# BT_3745 – PCMD domain-containing protein in Bacteroides thetaiotaomicron

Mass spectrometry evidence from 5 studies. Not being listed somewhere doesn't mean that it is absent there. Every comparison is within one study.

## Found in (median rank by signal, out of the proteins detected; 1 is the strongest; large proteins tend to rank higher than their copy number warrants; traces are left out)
- cultured cells	#720 of 2000 (3 studies, 630 to 790)
- cultured cells (Bacteroides thetaiotaomicron with Agathobacter rectalis)	#760 of 2000 (1 study)

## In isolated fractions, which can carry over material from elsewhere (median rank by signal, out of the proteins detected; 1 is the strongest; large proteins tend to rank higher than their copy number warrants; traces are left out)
- cultured cells, outer membrane vesicles	#56 of 760 (1 study)
- cultured cells, membranes	#170 of 3200 (1 study)

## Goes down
- Bacteroides thetaiotaomicron VPI-5482 cultures in minimal medium; egg-white protein vs glucose as sole carbon source: 1.9x (n=3)
- Bacteroides thetaiotaomicron VPI-5482 cultures in minimal medium; mucin vs glucose as sole carbon source: 2.4x (n=3)
- whole cells of Bacteroides thetaiotaomicron VPI-5482; BT1221 (G6PDH) deletion vs wild type: 3.1x (n=6)
- whole cells of Bacteroides thetaiotaomicron VPI-5482; rokA (glucokinase) deletion vs wild type: 2.2x (n=5)